Tmc4 – Voltage-gated chloride channel TMC4, Mus musculus [Q7TQ65]

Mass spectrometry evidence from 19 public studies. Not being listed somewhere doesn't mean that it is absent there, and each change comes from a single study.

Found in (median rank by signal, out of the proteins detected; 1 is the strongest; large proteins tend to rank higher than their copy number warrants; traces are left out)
  visceral adipose tissue  rank 1800 of 8700 (1 study)
  subcutaneous adipose tissue  rank 2300 of 8700 (1 study)
  colon epithelium (Mus musculus with Citrobacter rodentium)  rank 3100 of 6300 (1 study)
  MIN6 cells  rank 3800 of 8300 (1 study)
  colon epithelial cells  rank 3500 of 6800 (3 studies, 2900 to 4500)
  brown adipose tissue  rank 3300 of 6100 (2 studies, 2700 to 3900)
  intestinal epithelial cells  rank 4000 of 7300 (1 study)
  small intestine epithelium  rank 3300 of 4900 (1 study)
  lung  rank 4800 of 9100 (2 studies, 4400 to 5100)
  pancreas  rank 5000 of 7900 (1 study)
  NIH-3T3 cells  rank 4700 of 6800 (1 study)
  colon  rank 6000 of 8800 (3 studies, 4100 to 6600)

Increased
  distal colon of mice | treated vs untreated | 1.5x (n=8)
  intestinal epithelial cells isolated from the colon of mice | wild-type Citrobacter rodentium infection vs uninfected | 1.5x (n=2)
  mini-gut organoids grown from mouse Lgr5+ intestinal stem cells in Matrigel | differentiated enterocyte-like state (Wnt inhibition with IWP-2) vs crypt-like state (Wnt stimulation with CHIR99021) | 3.8x (n=3)
  mini-gut organoids grown in Matrigel from mouse Lgr5+ intestinal stem cells | differentiated (Wnt inhibition, IWP-2) vs crypt-like (Wnt stimulation, CHIR99021) | 3.8x (n=3)

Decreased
  subcutaneous white adipose tissue of male C57BL/6J mice | cold (5 °C) vs thermoneutral (30 °C), 3 weeks | quantified only in sWAT thermoneutral (n=5)